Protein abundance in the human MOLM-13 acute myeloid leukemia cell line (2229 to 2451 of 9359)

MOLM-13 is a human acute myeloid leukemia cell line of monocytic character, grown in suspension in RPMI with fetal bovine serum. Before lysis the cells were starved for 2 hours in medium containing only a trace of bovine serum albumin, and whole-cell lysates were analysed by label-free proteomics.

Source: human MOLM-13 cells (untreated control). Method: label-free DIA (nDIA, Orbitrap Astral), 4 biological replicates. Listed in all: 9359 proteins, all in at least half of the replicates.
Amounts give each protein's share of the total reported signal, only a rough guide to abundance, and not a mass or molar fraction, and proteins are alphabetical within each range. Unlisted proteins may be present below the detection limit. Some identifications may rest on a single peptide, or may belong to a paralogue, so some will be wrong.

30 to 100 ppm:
  AATF (Protein AATF)
  ABCF3 (ATP-binding cassette sub-family F member 3)
  ACBD3 (Golgi resident protein GCP60)
  ADPGK (ADP-dependent glucokinase)
  AHCTF1 (Protein ELYS)
  AK6 (Adenylate kinase isoenzyme 6)
  ALDH1B1 (Aldehyde dehydrogenase X, mitochondrial)
  AP1S1 (AP-1 complex subunit sigma-1A)
  AP3S1 (AP-3 complex subunit sigma-1)
  APPL1 (DCC-interacting protein 13-alpha)
  ARAP1 (Arf-GAP with Rho-GAP domain, ANK repeat and PH domain-containing protein 1)
  ARGLU1 (Arginine and glutamate-rich protein 1)
  ARL3 (ADP-ribosylation factor-like protein 3)
  ARL6IP4 (ADP-ribosylation factor-like protein 6-interacting protein 4)
  ARMC8 (Armadillo repeat-containing protein 8)
  ATAD1 (Outer mitochondrial transmembrane helix translocase)
  ATP2B4 (Plasma membrane calcium-transporting ATPase 4)
  ATP6V0C (V-type proton ATPase 16 kDa proteolipid subunit c)
  ATP6V1F (V-type proton ATPase subunit F)
  ATP6V1H (V-type proton ATPase subunit H)
  BCS1L (Mitochondrial chaperone BCS1)
  BIN1 (Myc box-dependent-interacting protein 1)
  BRI3BP (BRI3-binding protein)
  C11orf54 (Ester hydrolase C11orf54)
  CASP6 (Caspase-6)
  CBS (Cystathionine beta-synthase)
  CBX1 (Chromobox protein homolog 1)
  CCDC22 (Coiled-coil domain-containing protein 22)
  CCDC6 (Coiled-coil domain-containing protein 6)
  CD33 (Myeloid cell surface antigen CD33)
  CD58 (Lymphocyte function-associated antigen 3)
  CENPV (Centromere protein V)
  CGGBP1 (CGG triplet repeat-binding protein 1)
  CHD1L (Chromodomain-helicase-DNA-binding protein 1-like)
  CHLSN (Protein cholesin)
  CHP1 (Calcineurin B homologous protein 1)
  CLASP1 (CLIP-associating protein 1)
  CNIH4 (Protein cornichon homolog 4)
  CNOT7 (CCR4-NOT transcription complex subunit 7)
  COG6 (Conserved oligomeric Golgi complex subunit 6)
  COMMD4 (COMM domain-containing protein 4)
  COQ8A (Atypical kinase COQ8A, mitochondrial)
  CPD (Carboxypeptidase D)
  CREB1 (Cyclic AMP-responsive element-binding protein 1)
  CRYBG1 (Beta/gamma crystallin domain-containing protein 1)
  CSNK1A1 (Casein kinase I isoform alpha)
  CSNK2A2 (Casein kinase II subunit alpha')
  CTR9 (RNA polymerase-associated protein CTR9 homolog)
  CUL3 (Cullin-3)
  CYRIA (CYFIP-related Rac1 interactor A)
  DDX49 (Probable ATP-dependent RNA helicase DDX49)
  DENND10P1 (Putative DENN domain-containing protein 10 B)
  DHX36 (ATP-dependent DNA/RNA helicase DHX36)
  DHX8 (ATP-dependent RNA helicase DHX8)
  DNAJC11 (DnaJ homolog subfamily C member 11)
  DOK2 (Docking protein 2)
  DPYSL3 (Dihydropyrimidinase-related protein 3)
  EIF2AK2 (Interferon-induced, double-stranded RNA-activated protein kinase)
  EIF2B5 (Translation initiation factor eIF2B subunit epsilon)
  EMC7 (Endoplasmic reticulum membrane protein complex subunit 7)
  EML2 (Echinoderm microtubule-associated protein-like 2)
  EPB41L3 (Band 4.1-like protein 3)
  ERMP1 (Endoplasmic reticulum metallopeptidase 1)
  FAM107B (Protein FAM107B)
  FAM3C (Protein FAM3C)
  FANCI (Fanconi anemia group I protein)
  FDXR (NADPH:adrenodoxin oxidoreductase, mitochondrial)
  FKBP5 (Peptidyl-prolyl cis-trans isomerase FKBP5)
  FKBP8 (Peptidyl-prolyl cis-trans isomerase FKBP8)
  FLNC (Filamin-C)
  GAA (Lysosomal alpha-glucosidase)
  GALNT1 (Polypeptide N-acetylgalactosaminyltransferase 1)
  GBF1 (Golgi-specific brefeldin A-resistance guanine nucleotide exchange factor 1)
  GLG1 (Golgi apparatus protein 1)
  GMPPB (Mannose-1-phosphate guanylyltransferase catalytic subunit beta)
  GNL2 (Nucleolar GTP-binding protein 2)
  GNPNAT1 (Glucosamine 6-phosphate N-acetyltransferase)
  GOLGA2 (Golgin subfamily A member 2)
  GSDMD (Gasdermin-D)
  GSK3A (Glycogen synthase kinase-3 alpha)
  H1-0 (Histone H1.0)
  H3C15 (Histone H3.2)
  HACL1 (2-hydroxyacyl-CoA lyase 1)
  HGF (Hepatocyte growth factor)
  HINT2 (Adenosine 5'-monophosphoramidase HINT2)
  HMOX2 (Heme oxygenase 2)
  HNRNPH2 (Heterogeneous nuclear ribonucleoprotein H2)
  IGBP1 (Immunoglobulin-binding protein 1)
  ILK (Scaffold protein ILK)
  INTS11 (Integrator complex subunit 11)
  IQGAP2 (Ras GTPase-activating-like protein IQGAP2)
  ISOC1 (Isochorismatase domain-containing protein 1)
  ITGA5 (Integrin alpha-5)
  KCNAB2 (Voltage-gated potassium channel subunit beta-2)
  KDM2A (Lysine-specific demethylase 2A)
  KIF11 (Kinesin-like protein KIF11)
  KIF13B (Kinesin-like protein KIF13B)
  KLC1 (Kinesin light chain 1)
  KPNA1 (Importin subunit alpha-5)
  LAMTOR2 (Ragulator complex protein LAMTOR2)
  LAMTOR4 (Ragulator complex protein LAMTOR4)
  LARP4 (La-related protein 4)
  LAS1L (Ribosomal biogenesis protein LAS1L)
  LNPK (Endoplasmic reticulum junction formation protein lunapark)
  LRRFIP1 (Leucine-rich repeat flightless-interacting protein 1)
  MAP1LC3B2/MAP1LC3B (Microtubule-associated protein 1 light chain 3 beta 2)
  MAP2K1 (Dual specificity mitogen-activated protein kinase kinase 1)
  MAPK3 (Mitogen-activated protein kinase 3)
  METTL1 (tRNA (guanine-N(7)-)-methyltransferase)
  METTL13 (eEF1A lysine and N-terminal methyltransferase)
  MLYCD (Malonyl-CoA decarboxylase, mitochondrial)
  MMAB (Corrinoid adenosyltransferase MMAB)
  MMUT (Methylmalonyl-CoA mutase, mitochondrial)
  MRPL17 (Large ribosomal subunit protein bL17m)
  MRPL21 (Large ribosomal subunit protein bL21m)
  MRPL23 (Large ribosomal subunit protein uL23m)
  MRPL44 (Large ribosomal subunit protein mL44)
  MRPS17 (Small ribosomal subunit protein uS17m)
  MRPS25 (Small ribosomal subunit protein mS25)
  MRPS28 (Small ribosomal subunit protein bS1m)
  MRPS35 (Small ribosomal subunit protein mS35)
  MTCH1 (Mitochondrial carrier homolog 1)
  MTOR (Serine/threonine-protein kinase mTOR)
  MYO1G (Unconventional myosin-Ig)
  NAA25 (N-alpha-acetyltransferase 25, NatB auxiliary subunit)
  NBN (Nibrin)
  NCDN (Neurochondrin)
  NCF1 (Neutrophil cytosol factor 1)
  NDUFAF4 (NADH dehydrogenase [ubiquinone] 1 alpha subcomplex assembly factor 4)
  NECTIN2 (Nectin-2)
  NELFA (Negative elongation factor A)
  NELFCD (Negative elongation factor C/D)
  NELFE (Negative elongation factor E)
  NMD3 (60S ribosomal export protein NMD3)
  NPC2 (NPC intracellular cholesterol transporter 2)
  NUDCD2 (NudC domain-containing protein 2)
  NUP188 (Nucleoporin NUP188)
  OSBP (Oxysterol-binding protein 1)
  OXCT1 (Succinyl-CoA:3-ketoacid coenzyme A transferase 1, mitochondrial)
  PALM2AKAP2 (PALM2-AKAP2 fusion protein)
  PALS2 (Protein PALS2)
  PAM16 (Mitochondrial import inner membrane translocase subunit TIM16)
  PARN (Poly(A)-specific ribonuclease PARN)
  PBK (Lymphokine-activated killer T-cell-originated protein kinase)
  PCBD1 (Pterin-4-alpha-carbinolamine dehydratase)
  PCID2 (PCI domain-containing protein 2)
  PCYOX1 (Prenylcysteine oxidase 1)
  PDLIM2 (PDZ and LIM domain protein 2)
  PDLIM5 (PDZ and LIM domain protein 5)
  PDXDC1 (Pyridoxal-dependent decarboxylase domain-containing protein 1)
  PEA15 (Astrocytic phosphoprotein PEA-15)
  PIH1D1 (PIH1 domain-containing protein 1)
  PML (Protein PML)
  PNPO (Pyridoxine-5'-phosphate oxidase)
  POLD2 (DNA polymerase delta subunit 2)
  POLR1A (DNA-directed RNA polymerase I subunit RPA1)
  POLR1G (DNA-directed RNA polymerase I subunit RPA34)
  PPIL4 (Peptidyl-prolyl cis-trans isomerase-like 4)
  PPP4R3A (Serine/threonine-protein phosphatase 4 regulatory subunit 3A)
  PRKACA (cAMP-dependent protein kinase catalytic subunit alpha)
  PRKCD (Protein kinase C delta type)
  PTBP3 (Polypyrimidine tract-binding protein 3)
  PUM3 (Pumilio homolog 3)
  PYCR3 (Pyrroline-5-carboxylate reductase 3)
  RAB13 (Ras-related protein Rab-13)
  RAB27A (Ras-related protein Rab-27A)
  RAB3GAP2 (Rab3 GTPase-activating protein non-catalytic subunit)
  RBM15 (RNA-binding protein 15)
  RBM28 (RNA-binding protein 28)
  RELA (Transcription factor p65)
  REXO2 (Oligoribonuclease, mitochondrial)
  RNASET2 (Ribonuclease T2)
  RNF2 (E3 ubiquitin-protein ligase RING2)
  RPIA (Ribose-5-phosphate isomerase)
  RPL22L1 (Ribosomal protein eL22-like)
  RPS4Y2 (Small ribosomal subunit protein eS4, Y isoform 2)
  RWDD4 (RWD domain-containing protein 4)
  S1PR4 (Sphingosine 1-phosphate receptor 4)
  SART1 (U4/U6.U5 tri-snRNP-associated protein 1)
  SDHC (Succinate dehydrogenase cytochrome b560 subunit, mitochondrial)
  SEC16A (Protein transport protein Sec16A)
  SEC62 (Translocation protein SEC62)
  SEH1L (Nucleoporin SEH1)
  SH3GL2 (Endophilin-A1)
  SLC25A4 (ADP/ATP translocase 1)
  SLC2A14 (Solute carrier family 2, facilitated glucose transporter member 14)
  SLC44A1 (Choline transporter-like protein 1)
  SNAP29 (Synaptosomal-associated protein 29)
  SNX27 (Sorting nexin-27)
  SPI1 (Transcription factor PU.1)
  STAG2 (Cohesin subunit SA-2)
  STAT6 (Signal transducer and activator of transcription 6)
  STAU1 (Double-stranded RNA-binding protein Staufen homolog 1)
  STK25 (Serine/threonine-protein kinase 25)
  SUCLG2 (Succinate--CoA ligase [GDP-forming] subunit beta, mitochondrial)
  TATDN1 (Deoxyribonuclease TATDN1)
  TBC1D5 (TBC1 domain family member 5)
  TBL2 (Transducin beta-like protein 2)
  TBRG4 (FAST kinase domain-containing protein 4)
  THOC3 (THO complex subunit 3)
  TMA16 (Translation machinery-associated protein 16)
  TMEM258 (Dolichyl-diphosphooligosaccharide--protein glycosyltransferase subunit TMEM258)
  TNKS1BP1 (182 kDa tankyrase-1-binding protein)
  TRAPPC1 (Trafficking protein particle complex subunit 1)
  TRPC5 (Short transient receptor potential channel 5)
  UBE2C (Ubiquitin-conjugating enzyme E2 C)
  UBE2G1 (Ubiquitin-conjugating enzyme E2 G1)
  UBL5 (Ubiquitin-like protein 5)
  UHRF1 (E3 ubiquitin-protein ligase UHRF1)
  USP8 (Ubiquitin carboxyl-terminal hydrolase 8)
  UTP4 (U3 small nucleolar RNA-associated protein 4 homolog)
  VAMP7 (Vesicle-associated membrane protein 7)
  VCPIP1 (Deubiquitinating protein VCPIP1)
  VPS16 (Vacuolar protein sorting-associated protein 16 homolog)
  VPS28 (Vacuolar protein sorting-associated protein 28 homolog)
  WASF2 (Actin-binding protein WASF2)
  WDR18 (WD repeat-containing protein 18)
  WDR26 (WD repeat-containing protein 26)
  WDR46 (WD repeat-containing protein 46)
  WDR82 (WD repeat-containing protein 82)
  WNK1 (Serine/threonine-protein kinase WNK1)
  YME1L1 (ATP-dependent zinc metalloprotease YME1L1)
  ZRANB2 (Zinc finger Ran-binding domain-containing protein 2)